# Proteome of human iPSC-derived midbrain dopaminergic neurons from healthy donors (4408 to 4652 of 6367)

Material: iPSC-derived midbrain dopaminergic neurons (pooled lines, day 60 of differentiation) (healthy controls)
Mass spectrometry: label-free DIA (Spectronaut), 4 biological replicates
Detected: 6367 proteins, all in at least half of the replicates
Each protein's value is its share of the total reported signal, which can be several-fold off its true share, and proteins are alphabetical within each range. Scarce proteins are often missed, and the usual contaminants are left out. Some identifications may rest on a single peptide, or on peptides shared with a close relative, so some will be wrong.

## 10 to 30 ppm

| gene | accession | name |
| --- | --- | --- |
| AATF | Q9NY61 | Protein AATF |
| ABCB10 | Q9NRK6 | ATP-binding cassette sub-family B member 10, mitochondrial |
| ABCD1 | P33897 | ATP-binding cassette sub-family D member 1 |
| ACOX3 | O15254 | Peroxisomal acyl-coenzyme A oxidase 3 |
| ACVR1 | Q04771 | Activin receptor type-1 |
| ADAM9 | Q13443 | Disintegrin and metalloproteinase domain-containing protein 9 |
| ADNP | Q9H2P0 | Activity-dependent neuroprotector homeobox protein |
| AGTRAP | Q6RW13 | Type-1 angiotensin II receptor-associated protein |
| AKR1C2 | P52895 | Aldo-keto reductase family 1 member C2 |
| AKT3 | Q9Y243 | RAC-gamma serine/threonine-protein kinase |
| AMOTL1 | Q8IY63 | Angiomotin-like protein 1 |
| ARL5B | Q96KC2 | ADP-ribosylation factor-like protein 5B |
| ASAP3 | Q8TDY4 | Arf-GAP with SH3 domain, ANK repeat and PH domain-containing protein 3 |
| ASB6 | Q9NWX5 | Ankyrin repeat and SOCS box protein 6 |
| ASCC3 | Q8N3C0 | Activating signal cointegrator 1 complex subunit 3 |
| ATPAF2 | Q8N5M1 | ATP synthase mitochondrial F1 complex assembly factor 2 |
| BAG1 | Q99933 | BAG family molecular chaperone regulator 1 |
| BBS1 | Q8NFJ9 | BBSome complex member BBS1 |
| BBS7 | Q8IWZ6 | BBSome complex member BBS7 |
| BCCIP | Q9P287 | BRCA2 and CDKN1A-interacting protein |
| BICC1 | Q9H694 | Protein bicaudal C homolog 1 |
| BLOC1S6 | Q9UL45 | Biogenesis of lysosome-related organelles complex 1 subunit 6 |
| BMPER | Q8N8U9 | BMP-binding endothelial regulator protein |
| BRI3BP | Q8WY22 | BRI3-binding protein |
| C1QTNF5 | Q9BXJ0 | Complement C1q tumor necrosis factor-related protein 5 |
| C2CD2L | O14523 | Phospholipid transfer protein C2CD2L |
| CAB39L | Q9H9S4 | Calcium-binding protein 39-like |
| CALCA | P01258 | Calcitonin |
| CAMK1 | Q14012 | Calcium/calmodulin-dependent protein kinase type 1 |
| CAMK1D | Q8IU85 | Calcium/calmodulin-dependent protein kinase type 1D |
| CBR4 | Q8N4T8 | 3-oxoacyl-[acyl-carrier-protein] reductase |
| CCDC51 | Q96ER9 | Mitochondrial potassium channel |
| CDC16 | Q13042 | Cell division cycle protein 16 homolog |
| CDIP1 | Q9H305 | Cell death-inducing p53-target protein 1 |
| CDKN1B | P46527 | Cyclin-dependent kinase inhibitor 1B |
| CDKN2AIP | Q9NXV6 | CDKN2A-interacting protein |
| CELF3 | Q5SZQ8 | CUGBP Elav-like family member 3 |
| CHMP7 | Q8WUX9 | Charged multivesicular body protein 7 |
| CIAO2A | Q9H5X1 | Cytosolic iron-sulfur assembly component 2A |
| CNOT10 | Q9H9A5 | CCR4-NOT transcription complex subunit 10 |
| COL4A1 | P02462 | Collagen alpha-1(IV) chain |
| CORO2A | Q92828 | Coronin-2A |
| CPPED1 | Q9BRF8 | Serine/threonine-protein phosphatase CPPED1 |
| CRH | P06850 | Corticoliberin |
| CRYBB2 | P43320 | Beta-crystallin B2 |
| CTSZ | Q9UBR2 | Cathepsin Z |
| CWC27 | Q6UX04 | Spliceosome-associated protein CWC27 homolog |
| CYTH1 | Q15438 | Cytohesin-1 |
| DBR1 | Q9UK59 | Lariat debranching enzyme |
| DDHD2 | O94830 | Triacylglycerol hydrolase DDHD2 |
| DERA | Q9Y315 | Deoxyribose-phosphate aldolase |
| DHRS13 | Q6UX07 | Dehydrogenase/reductase SDR family member 13 |
| DLG4 | P78352 | Disks large homolog 4 |
| DNAAF10 | Q96MX6 | Dynein axonemal assembly factor 10 |
| DPYD | Q12882 | Dihydropyrimidine dehydrogenase [NADP(+)] |
| DTX3 | Q8N9I9 | Probable E3 ubiquitin-protein ligase DTX3 |
| DUSP23 | Q9BVJ7 | Dual specificity protein phosphatase 23 |
| DYNLT3 | P51808 | Dynein light chain Tctex-type 3 |
| ECE1 | P42892 | Endothelin-converting enzyme 1 |
| EDEM3 | Q9BZQ6 | ER degradation-enhancing alpha-mannosidase-like protein 3 |
| EGLN1 | Q9GZT9 | Egl nine homolog 1 |
| EIF2B4 | Q9UI10 | Translation initiation factor eIF2B subunit delta |
| EIF4EBP2 | Q13542 | Eukaryotic translation initiation factor 4E-binding protein 2 |
| ELAPOR2 | A8MWY0 | Endosome/lysosome-associated apoptosis and autophagy regulator family member 2 |
| ELAVL4 | P26378 | ELAV-like protein 4 |
| ERC2 | O15083 | ERC protein 2 |
| ETNK1 | Q9HBU6 | Ethanolamine kinase 1 |
| EXOSC3 | Q9NQT5 | Exosome complex component RRP40 |
| EXOSC5 | Q9NQT4 | Exosome complex component RRP46 |
| EXOSC7 | Q15024 | Exosome complex component RRP42 |
| EXOSC8 | Q96B26 | Exosome complex component RRP43 |
| FAIM2 | Q9BWQ8 | Protein lifeguard 2 |
| FAM107B | Q9H098 | Protein FAM107B |
| FAM241B | Q96D05 | Protein FAM241B |
| FBXO7 | Q9Y3I1 | F-box only protein 7 |
| FEZ1 | Q99689 | Fasciculation and elongation protein zeta-1 |
| FGD4 | Q96M96 | FYVE, RhoGEF and PH domain-containing protein 4 |
| FOXP1 | Q9H334 | Forkhead box protein P1 |
| FZD1 | Q9UP38 | Frizzled-1 |
| FZD2 | Q14332 | Frizzled-2 |
| GABARAP | O95166 | Gamma-aminobutyric acid receptor-associated protein |
| GABBR1 | Q9UBS5 | Gamma-aminobutyric acid type B receptor subunit 1 |
| GATAD2B | Q8WXI9 | Transcriptional repressor p66-beta |
| GBP2 | P32456 | Guanylate-binding protein 2 |
| GFER | P55789 | FAD-linked sulfhydryl oxidase ALR |
| GFRA1 | P56159 | GDNF family receptor alpha-1 |
| GNAL | P38405 | Guanine nucleotide-binding protein G(olf) subunit alpha |
| GNPAT | O15228 | Dihydroxyacetone phosphate acyltransferase |
| GPCPD1 | Q9NPB8 | Glycerophosphocholine phosphodiesterase GPCPD1 |
| GPRASP2 | Q96D09 | G-protein coupled receptor-associated sorting protein 2 |
| GSKIP | Q9P0R6 | GSK3B-interacting protein |
| GTF2A1 | P52655 | Transcription initiation factor IIA subunit 1 |
| HAX1 | O00165 | HCLS1-associated protein X-1 |
| HEATR6 | Q6AI08 | HEAT repeat-containing protein 6 |
| HSPA1L | P34931 | Heat shock 70 kDa protein 1-like |
| IGFBP7 | Q16270 | Insulin-like growth factor-binding protein 7 |
| INS | P01308 | Insulin |
| INTS3 | Q68E01 | Integrator complex subunit 3 |
| ITGA11 | Q9UKX5 | Integrin alpha-11 |
| ITM2A | O43736 | Integral membrane protein 2A |
| ITPK1 | Q13572 | Inositol-tetrakisphosphate 1-kinase |
| ITPR1 | Q14643 | Inositol 1,4,5-trisphosphate-gated calcium channel ITPR1 |
| JUND | P17535 | Transcription factor JunD |
| KDELR3 | O43731 | ER lumen protein-retaining receptor 3 |
| KIAA2013 | Q8IYS2 | Uncharacterized protein KIAA2013 |
| KSR1 | Q8IVT5 | Kinase suppressor of Ras 1 |
| KYAT1 | Q16773 | Kynurenine--oxoglutarate transaminase 1 |
| LACTB | P83111 | Serine beta-lactamase-like protein LACTB, mitochondrial |
| LARP4B | Q92615 | La-related protein 4B |
| LBH | Q53QV2 | Protein LBH |
| LDLR | P01130 | Low-density lipoprotein receptor |
| LMTK3 | Q96Q04 | Serine/threonine-protein kinase LMTK3 |
| LOXL2 | Q9Y4K0 | Lysyl oxidase homolog 2 |
| LPCAT2 | Q7L5N7 | Lysophosphatidylcholine acyltransferase 2 |
| MAGI1 | Q96QZ7 | Membrane-associated guanylate kinase, WW and PDZ domain-containing protein 1 |
| MAN2A1 | Q16706 | Alpha-mannosidase 2 |
| MCM7 | P33993 | DNA replication licensing factor MCM7 |
| MED20 | Q9H944 | Mediator of RNA polymerase II transcription subunit 20 |
| METTL3 | Q86U44 | N(6)-adenosine-methyltransferase catalytic subunit METTL3 |
| MGRN1 | O60291 | E3 ubiquitin-protein ligase MGRN1 |
| MIA2 | Q96PC5 | Melanoma inhibitory activity protein 2 |
| MICAL3 | Q7RTP6 | [F-actin]-monooxygenase MICAL3 |
| MIOS | Q9NXC5 | GATOR2 complex protein MIOS |
| MIPEP | Q99797 | Mitochondrial intermediate peptidase |
| MMAA | Q8IVH4 | Methylmalonic aciduria type A protein, mitochondrial |
| MMGT1 | Q8N4V1 | ER membrane protein complex subunit 5 |
| MRM3 | Q9HC36 | rRNA methyltransferase 3, mitochondrial |
| MRPL30 | Q8TCC3 | Large ribosomal subunit protein uL30m |
| MSX2 | P35548 | Homeobox protein MSX-2 |
| MTSS2 | Q765P7 | Protein MTSS 2 |
| NAA25 | Q14CX7 | N-alpha-acetyltransferase 25, NatB auxiliary subunit |
| NAA35 | Q5VZE5 | N-alpha-acetyltransferase 35, NatC auxiliary subunit |
| NADSYN1 | Q6IA69 | Glutamine-dependent NAD(+) synthetase |
| NBAS | A2RRP1 | NBAS subunit of NRZ tethering complex |
| NDUFAF7 | Q7L592 | Protein arginine methyltransferase NDUFAF7, mitochondrial |
| NEK7 | Q8TDX7 | Serine/threonine-protein kinase Nek7 |
| NFIX | Q14938 | Nuclear factor 1 X-type |
| NGFR | P08138 | Tumor necrosis factor receptor superfamily member 16 |
| NMD3 | Q96D46 | 60S ribosomal export protein NMD3 |
| NME4 | O00746 | Nucleoside diphosphate kinase, mitochondrial |
| NPAT | Q14207 | Protein NPAT |
| NRM | Q8IXM6 | Nurim |
| NT5DC1 | Q5TFE4 | 5'-nucleotidase domain-containing protein 1 |
| NUDT1 | P36639 | Oxidized purine nucleoside triphosphate hydrolase |
| NUDT19 | A8MXV4 | Acyl-coenzyme A diphosphatase NUDT19 |
| NUP210 | Q8TEM1 | Nuclear pore membrane glycoprotein 210 |
| NXF1 | Q9UBU9 | Nuclear RNA export factor 1 |
| P2RX3 | P56373 | P2X purinoceptor 3 |
| PAWR | Q96IZ0 | PRKC apoptosis WT1 regulator protein |
| PCBD1 | P61457 | Pterin-4-alpha-carbinolamine dehydratase |
| PDE7B | Q9NP56 | 3',5'-cyclic-AMP phosphodiesterase 7B |
| PDLIM2 | Q96JY6 | PDZ and LIM domain protein 2 |
| PGM5 | Q15124 | Phosphoglucomutase-like protein 5 |
| PGPEP1 | Q9NXJ5 | Pyroglutamyl-peptidase 1 |
| PHAX | Q9H814 | Phosphorylated adapter RNA export protein |
| PITPNM3 | Q9BZ71 | Membrane-associated phosphatidylinositol transfer protein 3 |
| PLD1 | Q13393 | Phospholipase D1 |
| PLTP | P55058 | Phospholipid transfer protein |
| PLXNB1 | O43157 | Plexin-B1 |
| PNMA1 | Q8ND90 | Paraneoplastic antigen Ma1 |
| PNN | Q9H307 | Pinin |
| POLR2J/POLR2J2/POLR2J3 | P52435 | DNA-directed RNA polymerase II subunit RPB11-a |
| POMGNT2 | Q8NAT1 | Protein O-linked-mannose beta-1,4-N-acetylglucosaminyltransferase 2 |
| PPIG | Q13427 | Peptidyl-prolyl cis-trans isomerase G |
| PPIL4 | Q8WUA2 | Peptidyl-prolyl cis-trans isomerase-like 4 |
| PPP6R1 | Q9UPN7 | Serine/threonine-protein phosphatase 6 regulatory subunit 1 |
| PPWD1 | Q96BP3 | Peptidylprolyl isomerase domain and WD repeat-containing protein 1 |
| PRELP | P51888 | Prolargin |
| PRTFDC1 | Q9NRG1 | Phosphoribosyltransferase domain-containing protein 1 |
| PSEN1 | P49768 | Presenilin-1 |
| PSMG4 | Q5JS54 | Proteasome assembly chaperone 4 |
| PTGR3 | Q8N4Q0 | Prostaglandin reductase 3 |
| PTPRN2 | Q92932 | Receptor-type tyrosine-protein phosphatase N2 |
| QPCT | Q16769 | Glutaminyl-peptide cyclotransferase |
| RAB11FIP1 | Q6WKZ4 | Rab11 family-interacting protein 1 |
| RAB29 | O14966 | Ras-related protein Rab-7L1 |
| RABEPK | Q7Z6M1 | Rab9 effector protein with kelch motifs |
| RBMS2 | Q15434 | RNA-binding motif, single-stranded-interacting protein 2 |
| RBMXL1 | Q96E39 | RNA binding motif protein, X-linked-like-1 |
| RCAN2 | Q14206 | Calcipressin-2 |
| RECK | O95980 | Reversion-inducing cysteine-rich protein with Kazal motifs |
| RETSAT | Q6NUM9 | All-trans-retinol 13,14-reductase |
| RFT1 | Q96AA3 | Man(5)GlcNAc(2)-PP-dolichol translocation protein RFT1 |
| RINT1 | Q6NUQ1 | RAD50-interacting protein 1 |
| RIPOR1 | Q6ZS17 | Rho family-interacting cell polarization regulator 1 |
| RNF123 | Q5XPI4 | E3 ubiquitin-protein ligase RNF123 |
| RNF167 | Q9H6Y7 | E3 ubiquitin-protein ligase RNF167 |
| RNF2 | Q99496 | E3 ubiquitin-protein ligase RING2 |
| RNF25 | Q96BH1 | E3 ubiquitin-protein ligase RNF25 |
| ROCK1 | Q13464 | Rho-associated protein kinase 1 |
| ROR2 | Q01974 | Tyrosine-protein kinase transmembrane receptor ROR2 |
| RPP30 | P78346 | Ribonuclease P protein subunit p30 |
| SCAF4 | O95104 | SR-related and CTD-associated factor 4 |
| SCPEP1 | Q9HB40 | Retinoid-inducible serine carboxypeptidase |
| SELENOS | Q9BQE4 | Selenoprotein S |
| SEPTIN4 | O43236 | Septin-4 |
| SFRP2 | Q96HF1 | Secreted frizzled-related protein 2 |
| SH3BP1 | Q9Y3L3 | SH3 domain-binding protein 1 |
| SLC18A2 | Q05940 | Synaptic vesicular amine transporter |
| SLC25A14 | O95258 | Brain mitochondrial carrier protein 1 |
| SLC9A1 | P19634 | Sodium/hydrogen exchanger 1 |
| SMAD2 | Q15796 | Mothers against decapentaplegic homolog 2 |
| SMYD5 | Q6GMV2 | Protein-lysine N-trimethyltransferase SMYD5 |
| SNUPN | O95149 | Snurportin-1 |
| SOD3 | P08294 | Extracellular superoxide dismutase [Cu-Zn] |
| SPAST | Q9UBP0 | Spastin |
| SPATS2 | Q86XZ4 | Spermatogenesis-associated serine-rich protein 2 |
| SUPT4H1 | P63272 | Transcription elongation factor SPT4 |
| TAF7 | Q15545 | Transcription initiation factor TFIID subunit 7 |
| TBK1 | Q9UHD2 | Serine/threonine-protein kinase TBK1 |
| TCOF1 | Q13428 | Treacle protein |
| TECPR2 | O15040 | Tectonin beta-propeller repeat-containing protein 2 |
| TGFB1I1 | O43294 | Transforming growth factor beta-1-induced transcript 1 protein |
| THEM6 | Q8WUY1 | Protein THEM6 |
| TM7SF3 | Q9NS93 | Transmembrane 7 superfamily member 3 |
| TMEM120A | Q9BXJ8 | Transmembrane protein 120A |
| TMEM126B | Q8IUX1 | Complex I assembly factor TMEM126B, mitochondrial |
| TMEM201 | Q5SNT2 | Transmembrane protein 201 |
| TMEM41B | Q5BJD5 | Transmembrane protein 41B |
| TMUB2 | Q71RG4 | Transmembrane and ubiquitin-like domain-containing protein 2 |
| TNFAIP3 | P21580 | Tumor necrosis factor alpha-induced protein 3 |
| TNFAIP8 | O95379 | Tumor necrosis factor alpha-induced protein 8 |
| TNFRSF10B | O14763 | Tumor necrosis factor receptor superfamily member 10B |
| TP53BP2 | Q13625 | Apoptosis-stimulating of p53 protein 2 |
| TRAFD1 | O14545 | TRAF-type zinc finger domain-containing protein 1 |
| TSC1 | Q92574 | Hamartin |
| TSC2 | P49815 | Tuberin |
| TSC22D2 | O75157 | TSC22 domain family protein 2 |
| UBASH3B | Q8TF42 | Ubiquitin-associated and SH3 domain-containing protein B |
| UBE2B | P63146 | Ubiquitin-conjugating enzyme E2 B |
| UBP1 | Q9NZI7 | Upstream-binding protein 1 |
| UBTF | P17480 | Nucleolar transcription factor 1 |
| USE1 | Q9NZ43 | Vesicle transport protein USE1 |
| UXT | Q9UBK9 | Protein UXT |
| VIPAS39 | Q9H9C1 | Spermatogenesis-defective protein 39 homolog |
| VPS13A | Q96RL7 | Intermembrane lipid transfer protein VPS13A |
| VPS37C | A5D8V6 | Vacuolar protein sorting-associated protein 37C |
| VPS50 | Q96JG6 | Syndetin |
| VPS53 | Q5VIR6 | Vacuolar protein sorting-associated protein 53 homolog |
| WNK2 | Q9Y3S1 | Serine/threonine-protein kinase WNK2 |
| WNT5A | P41221 | Protein Wnt-5a |
| WRAP73 | Q9P2S5 | WD repeat-containing protein WRAP73 |
| YARS2 | Q9Y2Z4 | Tyrosine--tRNA ligase, mitochondrial |
| ZDHHC3 | Q9NYG2 | Palmitoyltransferase ZDHHC3 |
| ZNF326 | Q5BKZ1 | DBIRD complex subunit ZNF326 |